# CLTC, Clathrin heavy chain 1, Bos taurus [P49951]

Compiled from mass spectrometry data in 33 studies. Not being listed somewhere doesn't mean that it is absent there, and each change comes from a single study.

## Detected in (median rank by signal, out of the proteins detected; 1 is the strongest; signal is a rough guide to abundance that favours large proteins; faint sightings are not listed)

  cerebral cortex; #7 of 1200 (1 study)
  arcuate nucleus; #20 of 4300 (1 study)
  rumen epithelium; #21 of 3000 (1 study)
  kidney; #35 of 5200 (1 study)
  anterior pituitary; #38 of 3800 (1 study)
  4-6 cell embryo; #33 of 1600 (1 study)
  oocytes; #22 of 700 (2 studies, 13 to 31)
  8-12 cell embryo; #34 of 1600 (1 study)
  embryo; #39 of 1700 (1 study)
  blastocyst; #49 of 2200 (2 studies, 43 to 55)
  corpus luteum; #45 of 1700 (1 study)
  granulosa cells; #76 of 4100 (1 study)
  endometrial epithelial cells; #71 of 1700 (1 study)
  peripheral blood lymphocytes; #83 of 1900 (1 study)
  MDBK cells; #120 of 3100 (1 study)
  MDBK cells (Bos taurus with Caprine alphaherpesvirus 1); #130 of 3100 (1 study)
  testis; #170 of 4400 (1 study)
  cumulus cells; #200 of 2100 (1 study)
  milk somatic cells; #210 of 1500 (1 study)
  myoblasts; #450 of 4800 (1 study)
  blood serum; #220 of 400 (1 study)
  skeletal muscle; #430 of 940 (1 study)
  submandibular gland; #870 of 3100 (1 study)
  sperm; #920 of 1700 (3 studies, 790 to 1100)

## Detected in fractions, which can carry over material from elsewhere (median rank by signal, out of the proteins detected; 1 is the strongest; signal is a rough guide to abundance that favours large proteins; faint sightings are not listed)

  BL20 cells, extracellular vesicles (Bos taurus with Theileria annulata); #9 of 810 (1 study)
  uterine fluid, extracellular vesicles; #56 of 1600 (2 studies, 9 to 100)
  fetal bovine serum, small extracellular vesicles; #68 of 800 (1 study)
  lens cortex, insoluble fraction; #86 of 1200 (1 study)
  seminal plasma, extracellular vesicles; #150 of 1800 (1 study)
  rod outer segments, membranes; #230 of 2900 (1 study)
  lens cortex, soluble fraction; #120 of 710 (1 study)
  blood serum, filter-retained particles; #190 of 1100 (1 study)
  oviduct, decellularized extracellular matrix; #480 of 2500 (1 study)

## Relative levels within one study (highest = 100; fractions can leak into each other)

  oviduct decellularized extracellular matrix 100, ovarian medulla decellularized extracellular matrix 59, ovarian cortex decellularized extracellular matrix 56, endometrium decellularized extracellular matrix 46

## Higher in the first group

  pregnancy month >7 vs month 1-2 — corpus luteum of German Fleckvieh dairy cows — 1.7x (n=8)
  heat inactivation after EV depletion vs heat inactivation before EV depletion — small extracellular vesicles isolated by ultracentrifugation from foetal bovine serum — 7x (n=3)

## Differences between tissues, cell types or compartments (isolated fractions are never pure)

  endometrium vs oviduct — Bos taurus decellularized extracellular matrix — 2x lower (n=10)